Title: NADH dehydrogenase [ubiquinone] 1 alpha subcomplex assembly factor 3 (NDUFAF3), Macaca fascicularis

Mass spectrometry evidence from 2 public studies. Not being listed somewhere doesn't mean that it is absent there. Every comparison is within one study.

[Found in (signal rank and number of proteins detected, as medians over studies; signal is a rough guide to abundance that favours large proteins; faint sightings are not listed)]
- spinal cord	rank 2400 of 5200 (1 study)
- cerebral cortex	rank 2800 of 5300 (1 study)

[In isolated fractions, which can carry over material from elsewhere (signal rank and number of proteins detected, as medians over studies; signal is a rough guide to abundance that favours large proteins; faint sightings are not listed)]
- cerebral cortex, synaptosomes	rank 370 of 7900 (1 study)